== LOC121108947 (Acyl-CoA dehydrogenase medium chain), Gallus gallus ==

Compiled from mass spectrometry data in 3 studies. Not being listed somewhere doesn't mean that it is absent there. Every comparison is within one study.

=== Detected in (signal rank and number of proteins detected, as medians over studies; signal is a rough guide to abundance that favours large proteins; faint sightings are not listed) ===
- liver [rank 200 of 5300 (1 study)]
- brain [rank 2000 of 6300 (1 study)]
- embryonic fibroblasts [rank 1600 of 2300 (1 study)]